## PC 18:0_14:0

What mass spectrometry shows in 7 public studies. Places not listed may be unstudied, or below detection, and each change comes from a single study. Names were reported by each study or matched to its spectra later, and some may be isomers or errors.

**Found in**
  blood plasma (Homo sapiens) — 3 studies
  bone marrow-derived macrophages (Mus musculus) — 1 study
  liver (Mus musculus) — 1 study
  blood serum (Mus musculus) — 1 study
  white adipose tissue (Myotis lucifugus) — 1 study

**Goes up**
  bone marrow-derived macrophages from male C57BL/6J mice | TLR2 ligand (48 h) vs untreated | 2.6× (n=4)
  bone marrow-derived macrophages from male C57BL/6J mice | TLR3 ligand (48 h) vs untreated | 2.7× (n=4)
  bone marrow-derived macrophages from male C57BL/6J mice | TLR4 ligand (48 h) vs untreated | 2.1× (n=4)
  bone marrow-derived macrophages from male C57BL/6J mice | TLR7 ligand (48 h) vs untreated | 3.2× (n=4); this study has 2 more such comparisons
  bone marrow-derived macrophages differentiated in culture from C57BL/6J mice | TLR3 ligand (24 h) vs untreated | 2× (n=4)
  bone marrow-derived macrophages differentiated in culture from C57BL/6J mice | TLR4 ligand (24 h) vs untreated | 1.8× (n=4)
  bone marrow-derived macrophages differentiated in culture from C57BL/6J mice | TLR2 ligand (48 h) vs untreated | 1.8× (n=4)
  bone marrow-derived macrophages differentiated in culture from C57BL/6J mice | TLR3 ligand (48 h) vs untreated | 2× (n=4); this study has 3 more such comparisons
  bone marrow-derived macrophages from C57BL/6J mice | TLR2 ligand (48 h) vs untreated, wild type | 1.7× (n=4)
  bone marrow-derived macrophages from C57BL/6J mice | TLR3 ligand (48 h) vs untreated, wild type | 1.9× (n=3)
  bone marrow-derived macrophages from C57BL/6J mice | TLR4 ligand (48 h) vs untreated, wild type | 1.8× (n=4)
  bone marrow-derived macrophages from C57BL/6J mice | TLR2 ligand (48 h) vs untreated, TRIF knockout | 1.5× (n=4)
  bone marrow-derived macrophages from C57BL/6J mice | TLR2 ligand (48 h) vs untreated | 1.8× (n=4)
  bone marrow-derived macrophages from C57BL/6J mice | TLR3 ligand (48 h) vs untreated | 1.8× (n=4)
  bone marrow-derived macrophages from C57BL/6J mice | TLR4 ligand (48 h) vs untreated | 2.4× (n=4)
  bone marrow-derived macrophages from C57BL/6J mice | TLR7 ligand (48 h) vs untreated | 2× (n=4); this study has 2 more such comparisons
  bone marrow-derived macrophages from C57BL/6J mice, wild-type | TLR3 ligand vs untreated | 1.6× (n=4)
  bone marrow-derived macrophages from C57BL/6J mice, wild-type | TLR4 ligand vs untreated | 1.6× (n=4)
  bone marrow-derived macrophages from C57BL/6J mice, wild-type | TLR4 ligand plus interferon-gamma vs untreated | 2.1× (n=4)
  bone marrow-derived macrophages from C57BL/6J mice, IFNAR knockout | TLR4 ligand vs untreated, in IFNAR knockout cells | 1.7× (n=4)

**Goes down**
  bone marrow-derived macrophages from male C57BL/6J mice | TLR4 ligand (48 h) vs no ligand, both preloaded with acetylated LDL | 1.9× (n=4)